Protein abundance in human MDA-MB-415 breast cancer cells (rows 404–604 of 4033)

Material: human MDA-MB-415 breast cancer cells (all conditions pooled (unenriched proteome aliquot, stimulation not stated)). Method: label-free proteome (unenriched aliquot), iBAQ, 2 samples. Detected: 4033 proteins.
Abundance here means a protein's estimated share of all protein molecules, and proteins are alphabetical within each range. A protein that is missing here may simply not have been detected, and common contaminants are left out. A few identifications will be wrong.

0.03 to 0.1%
gene,description
ACADVL,"Very long-chain specific acyl-CoA dehydrogenase, mitochondrial"
ACTN1,Alpha-actinin-1
ACTR2,Actin-related protein 2
ACTR3,Actin-related protein 3
ADIRF,Adipogenesis regulatory factor
AHSA1,Activator of 90 kDa heat shock protein ATPase homolog 1
AIMP2,Aminoacyl tRNA synthase complex-interacting multifunctional protein 2
AK2,"Adenylate kinase 2, mitochondrial"
AK6,Adenylate kinase isoenzyme 6
AKR7A2,Aflatoxin B1 aldehyde reductase member 2
AKR7A3,Aldo-keto reductase family 7 member A3
ALDH18A1,Delta-1-pyrroline-5-carboxylate synthase
ANXA6,Annexin A6
AP1B1,AP-1 complex subunit beta-1
ARCN1,Coatomer subunit delta
ARHGAP1,Rho GTPase-activating protein 1
ARHGDIA,Rho GDP-dissociation inhibitor 1
ARPC3,Actin-related protein 2/3 complex subunit 3
ARPC4,Actin-related protein 2/3 complex subunit 4
ASPH,Aspartyl/asparaginyl beta-hydroxylase
ATL3,Atlastin-3
ATP1B1,Sodium/potassium-transporting ATPase subunit beta-1
ATP1B3,Sodium/potassium-transporting ATPase subunit beta-3
ATP5F1D,"ATP synthase F(1) complex subunit delta, mitochondrial"
ATP5PB,"ATP synthase peripheral stalk subunit b, mitochondrial"
ATP5PD,"ATP synthase peripheral stalk subunit d, mitochondrial"
ATP6V1A,V-type proton ATPase catalytic subunit A
BCCIP,BRCA2 and CDKN1A-interacting protein
BID,BH3-interacting domain death agonist
BTF3,Transcription factor BTF3
BZW2,eIF5-mimic protein 1
CA12,Carbonic anhydrase 12
CALB2,Calretinin
CALU,Calumenin
CAP1,Adenylyl cyclase-associated protein 1
CAPG,Macrophage-capping protein
CAPN1,Calpain-1 catalytic subunit
CAPZA2,F-actin-capping protein subunit alpha-2
CAPZB,F-actin-capping protein subunit beta
CCNB1,G2/mitotic-specific cyclin-B1
CDC42,Cell division control protein 42 homolog
CDK1,Cyclin-dependent kinase 1
CDKN2A,Cyclin-dependent kinase inhibitor 2A
CKAP4,Cytoskeleton-associated protein 4
CNN2,Calponin-2
COPA,Coatomer subunit alpha
COPB1,Coatomer subunit beta
COPE,Coatomer subunit epsilon
COQ9,"Ubiquinone biosynthesis protein COQ9, mitochondrial"
COX4I1,"Cytochrome c oxidase subunit 4 isoform 1, mitochondrial"
COX5A,"Cytochrome c oxidase subunit 5A, mitochondrial"
CSE1L,Exportin-2
CSNK1A1,Casein kinase I isoform alpha
CTNNA1,Catenin alpha-1
CUTA,Protein CutA
CYB5A,Cytochrome b5
CYB5B,Cytochrome b5 type B
CYC1,"Cytochrome c1, heme protein, mitochondrial"
DAD1,Dolichyl-diphosphooligosaccharide--protein glycosyltransferase subunit DAD1
DCTN2,Dynactin subunit 2
DCTPP1,dCTP pyrophosphatase 1
DDB1,DNA damage-binding protein 1
DNPH1,5-hydroxymethyl-dUMP N-hydrolase
DSTN,Destrin
DYNLRB1,Dynein light chain roadblock-type 1
ECI1,"Enoyl-CoA delta isomerase 1, mitochondrial"
EEF1E1,Eukaryotic translation elongation factor 1 epsilon-1
EIF2S3/EIF2S3B,Eukaryotic translation initiation factor 2 subunit 3
EIF3A,Eukaryotic translation initiation factor 3 subunit A
EIF3B,Eukaryotic translation initiation factor 3 subunit B
EIF3L,Eukaryotic translation initiation factor 3 subunit L
EPHX1,Epoxide hydrolase 1
ERP44,Endoplasmic reticulum resident protein 44
ETF1,Eukaryotic peptide chain release factor subunit 1
FABP5,Fatty acid-binding protein 5
FH,"Fumarate hydratase, mitochondrial"
GARS1,Glycine--tRNA ligase
GART,Trifunctional purine biosynthetic protein adenosine-3
GFUS,GDP-L-fucose synthase
GLUD1/GLUD2,"Glutamate dehydrogenase 1, mitochondrial"
GLUL,Glutamine synthetase
GNB1,Guanine nucleotide-binding protein G(I)/G(S)/G(T) subunit beta-1
GNPNAT1,Glucosamine 6-phosphate N-acetyltransferase
GOLT1B,Vesicle transport protein GOT1B
GPD2,"Glycerol-3-phosphate dehydrogenase, mitochondrial"
GRHPR,Glyoxylate reductase/hydroxypyruvate reductase
GSN,Gelsolin
GSPT1,Eukaryotic peptide chain release factor GTP-binding subunit ERF3A
HADHB,"Trifunctional enzyme subunit beta, mitochondrial"
HMOX2,Heme oxygenase 2
HNRNPA3,Heterogeneous nuclear ribonucleoprotein A3
HNRNPM,Heterogeneous nuclear ribonucleoprotein M
HNRNPU,Heterogeneous nuclear ribonucleoprotein U
HSPA4,Heat shock 70 kDa protein 4
IDH3A,"Isocitrate dehydrogenase [NAD] subunit alpha, mitochondrial"
IDI1,Isopentenyl-diphosphate Delta-isomerase 1
ILF2,Interleukin enhancer-binding factor 2
IPO7,Importin-7
ISG15,Ubiquitin-like protein ISG15
KARS1,Lysine--tRNA ligase
KHDRBS1,"KH domain-containing, RNA-binding, signal transduction-associated protein 1"
LAMP1,Lysosome-associated membrane glycoprotein 1
LGALS1,Galectin-1
LGALS3BP,Galectin-3-binding protein
LMNA,Prelamin-A/C
LRPPRC,"Leucine-rich PPR motif-containing protein, mitochondrial"
LSM1,U6 snRNA-associated Sm-like protein LSm1
LSM8,U6 snRNA-associated Sm-like protein LSm8
LTA4H,Leukotriene A-4 hydrolase
MAP1LC3B/MAP1LC3B2/MAP1LC3A,Microtubule-associated protein 1 light chain 3 beta
MAPRE1,Microtubule-associated protein RP/EB family member 1
MAT2A,S-adenosylmethionine synthase isoform type-2
MINK1,Misshapen-like kinase 1
MTHFD1,"C-1-tetrahydrofolate synthase, cytoplasmic"
MUC1,Mucin-1
MVP,Major vault protein
MX1,Interferon-induced GTP-binding protein Mx1
NAMPT,Nicotinamide phosphoribosyltransferase
NANS,N-acetylneuraminate-9-phosphate synthase
NAPA,Alpha-soluble NSF attachment protein
NAXE,NAD(P)H-hydrate epimerase
NPEPPS,Puromycin-sensitive aminopeptidase
NUDT21,Cleavage and polyadenylation specificity factor subunit 5
PDCD10,Programmed cell death protein 10
PDCD6,Programmed cell death protein 6
PEA15,Astrocytic phosphoprotein PEA-15
PFDN2,Prefoldin subunit 2
PFKP,"ATP-dependent 6-phosphofructokinase, platelet type"
PIN1,Peptidyl-prolyl cis-trans isomerase NIMA-interacting 1
PIR,Pirin
PRRC1,Protein PRRC1
PSMA2,Proteasome subunit alpha type-2
PSMB5,Proteasome subunit beta type-5
PSMD5,26S proteasome non-ATPase regulatory subunit 5
PSMD7,26S proteasome non-ATPase regulatory subunit 7
PSME3,Proteasome activator complex subunit 3
QARS1,Glutamine--tRNA ligase
RAB10,Ras-related protein Rab-10
RAB11B,Ras-related protein Rab-11B
RAB21,Ras-related protein Rab-21
RAB6A,Ras-related protein Rab-6A
RANBP1,Ran-specific GTPase-activating protein
RAP1B/RAP1BL,Ras-related protein Rap-1b
RARS1,"Arginine--tRNA ligase, cytoplasmic"
RBMX,"RNA-binding motif protein, X chromosome"
RCN1,Reticulocalbin-1
RNPEP,Aminopeptidase B
RPL11,Large ribosomal subunit protein uL5
RPL30,Large ribosomal subunit protein eL30
RPL32,Large ribosomal subunit protein eL32
RPL8,Large ribosomal subunit protein uL2
RPS11,Small ribosomal subunit protein uS17
RPS12,Small ribosomal subunit protein eS12
RPS29,Small ribosomal subunit protein uS14
RTRAF,"RNA transcription, translation and transport factor protein"
RUVBL1,RuvB-like 1
RUVBL2,RuvB-like 2
S100A10,Protein S100-A10
S100A16,Protein S100-A16
SCOC,Short coiled-coil protein
SERPINB1,Leukocyte elastase inhibitor
SERPINB5,Serpin B5
SERPINB6,Serpin B6
SFPQ,"Splicing factor, proline- and glutamine-rich"
SLC2A1,"Solute carrier family 2, facilitated glucose transporter member 1"
SLIRP,"SRA stem-loop-interacting RNA-binding protein, mitochondrial"
SND1,Staphylococcal nuclease domain-containing protein 1
SNRPD2,Small nuclear ribonucleoprotein Sm D2
SOD1,Superoxide dismutase [Cu-Zn]
SQOR,"Sulfide:quinone oxidoreductase, mitochondrial"
SRM,Spermidine synthase
SRP9,Signal recognition particle 9 kDa protein
SRSF9,Serine/arginine-rich splicing factor 9
SSR1,Translocon-associated protein subunit alpha
STON2,Stonin-2
STRAP,Serine-threonine kinase receptor-associated protein
SUB1,Activated RNA polymerase II transcriptional coactivator p15
SYNCRIP,Heterogeneous nuclear ribonucleoprotein Q
SYPL1,Synaptophysin-like protein 1
TARDBP,TAR DNA-binding protein 43
TECR,Very-long-chain enoyl-CoA reductase
TFRC,Transferrin receptor protein 1
TIMM13,Mitochondrial import inner membrane translocase subunit Tim13
TMEM33,Transmembrane protein 33
TPD52L2,Tumor protein D54
TPM4,Tropomyosin alpha-4 chain
TRIM28,Transcription intermediary factor 1-beta
TXNDC12,Thioredoxin domain-containing protein 12
TXNL1,Thioredoxin-like protein 1
UBE2D3,Ubiquitin-conjugating enzyme E2 D3
UBE2L3,Ubiquitin-conjugating enzyme E2 L3
UBE2V2,Ubiquitin-conjugating enzyme E2 variant 2
UCHL1,Ubiquitin carboxyl-terminal hydrolase isozyme L1
UFM1,Ubiquitin-fold modifier 1
UQCRB,Cytochrome b-c1 complex subunit 7
UQCRQ,Cytochrome b-c1 complex subunit 8
VARS1,Valine--tRNA ligase
WDR1,WD repeat-containing protein 1
YARS1,"Tyrosine--tRNA ligase, cytoplasmic"
YIPF5,Protein YIPF5
YWHAQ,14-3-3 protein theta